Caenorhabditis elegans ribo-1, Dolichyl-diphosphooligosaccharide--protein glycosyltransferase subunit 1

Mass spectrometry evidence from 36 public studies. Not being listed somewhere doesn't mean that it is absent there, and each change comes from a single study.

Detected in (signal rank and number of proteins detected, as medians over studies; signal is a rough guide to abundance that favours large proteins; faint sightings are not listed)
* young adult	rank 210 of 3000 (4 studies, 78 to 430)
* intestine	rank 190 of 2100 (1 study)
* larva	rank 330 of 3300 (1 study)
* gravid adult	rank 330 of 3400 (1 study)
* whole animal	rank 380 of 4300 (5 studies, 300 to 880)
* gonad	rank 310 of 2500 (1 study)
* L4 larva	rank 390 of 3800 (2 studies, 270 to 510)
* whole body	rank 450 of 5100 (9 studies, middle half 440 to 540)
* whole organism	rank 450 of 3800 (7 studies, 400 to 760)
* germline	rank 240 of 720 (1 study)
* dauer larva	rank 570 of 3100 (1 study)
* whole body (Caenorhabditis elegans with Salmonella enterica)	rank 200 of 320 (1 study)
* embryo	rank 580 of 1900 (1 study)
* adult worm	rank 620 of 2100 (1 study)
* whole worm	rank 900 of 1400 (1 study)

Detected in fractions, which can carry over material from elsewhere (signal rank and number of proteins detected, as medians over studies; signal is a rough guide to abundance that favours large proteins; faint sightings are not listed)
* L4 larva, mitochondria	rank 160 of 5900 (1 study)
* whole animal, polysomes	rank 170 of 2900 (1 study)
* whole animal, insoluble fraction	rank 300 of 3900 (1 study)
* whole-animal lysate, insoluble fraction	rank 300 of 2700 (1 study)
* whole-animal lysate, soluble fraction	rank 940 of 4000 (1 study)

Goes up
* whole daf-2(e1370) mutant Caenorhabditis elegans larvae; L3 larvae (exiting dauer) vs dauer larvae: 2.3× (n=3)

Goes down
* insoluble fraction of lysate from non-synchronized hsp-17 deletion Caenorhabditis elegans heated at 37 °C; added Sip1 vs no added chaperone: 1.8× (n=4)
* whole adult C. elegans worms; daf-2(e1370) vs wild type, both at day 15 of adulthood: 1.6× (n=4)
* whole day 5 adult Caenorhabditis elegans worms; rpn-6 RNAi vs empty vector RNAi: 1.5× (n=3)

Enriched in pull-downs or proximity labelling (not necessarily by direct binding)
* immunoprecipitates from wild-type Caenorhabditis elegans at day 5 of adulthood; anti-Lys48-linked polyubiquitin IP vs anti-FLAG control IP: quantified only in K48 polyUb IP (n=3)
* streptavidin pull-downs from whole-worm lysates of Caenorhabditis elegans; SUTU-7::TurboID pull-down vs rab-3 promoter TurboID control pull-down: 22× (n=3)
* streptavidin pull-downs of biotinylated proteins from whole L4/young adult Caenorhabditis elegans MP3 strain; SUTU-7::TurboID pull-down vs SEC-61.B TurboID control: 2.7× (n=3)
* streptavidin pull-downs of biotinylated proteins from whole L4/young adult Caenorhabditis elegans MP3 strain; SUTU-7::TurboID pull-down in maco-1 mutant vs SEC-61.B TurboID control: 3.2× (n=3)

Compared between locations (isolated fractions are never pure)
* Caenorhabditis elegans; gonad vs intestine, single-worm tissue: 2.3× lower (n=6)
* Caenorhabditis elegans; gonad vs intestine, tissue pooled from five worms: 3.3× lower (n=4)
* Caenorhabditis elegans; gonad vs intestine: 3.1× lower (n=3)